## Casein kinase I isoform gamma-3 (Csnk1g3) in Rattus norvegicus

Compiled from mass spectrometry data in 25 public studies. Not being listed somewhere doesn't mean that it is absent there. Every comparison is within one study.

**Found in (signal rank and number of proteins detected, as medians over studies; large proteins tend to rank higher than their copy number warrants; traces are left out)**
  frontal cortex — #2000 of 5800 (2 studies, 1900 to 2200)
  hippocampus — #2500 of 8000 (3 studies, 2400 to 5100)
  spleen — #1600 of 2600 (1 study)
  brain — #2300 of 5500 (2 studies, 1700 to 3000)
  cerebellum molecular layer — #2400 of 5100 (1 study)
  cerebellar white matter — #2600 of 4900 (1 study)
  primitive heart tube — #3200 of 7100 (1 study)
  prostate — #2500 of 3900 (1 study)
  kidney — #3500 of 7600 (2 studies)
  heart primordium — #3400 of 7200 (1 study)
  spinal cord — #2800 of 4900 (3 studies, 1600 to 4000)
  R28 cells — #2600 of 4200 (1 study)
  trigeminal ganglion — #2900 of 4800 (1 study)
  lung — #3400 of 6400 (2 studies, 1800 to 5000)
  heart — #3800 of 6700 (1 study)
  INS-1E cells — #5000 of 10000 (1 study)
  neurointermediate lobe of pituitary — #4300 of 7400 (2 studies, 4000 to 4700)
  left ventricle — #3700 of 5400 (1 study)

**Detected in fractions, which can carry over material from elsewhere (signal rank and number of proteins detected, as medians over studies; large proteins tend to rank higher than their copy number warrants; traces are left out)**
  brain, synaptic vesicles — #850 of 3200 (1 study)
  L6 myoblasts, membranes — #1300 of 6200 (1 study)
  frontal cortex, synaptosomes — #1400 of 6700 (1 study)
  INS-1E cells, nucleus — #2300 of 9300 (1 study)

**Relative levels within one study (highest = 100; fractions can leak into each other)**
  fractions of INS-1E cells: nucleus 100, membranes 47, whole 25, cytoplasm 3

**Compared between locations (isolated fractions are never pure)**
  Rattus norvegicus brain; synaptic vesicle fraction vs synaptosome fraction: 5.2x higher (n=3)
  Rattus norvegicus INS-1E cells; cytoplasm vs total lysate: 13x lower (n=3)
  Rattus norvegicus INS-1E cells; membrane fraction vs total lysate: 1.6x higher (n=3)
  Rattus norvegicus INS-1E cells; nucleus vs total lysate: 3.9x higher (n=3)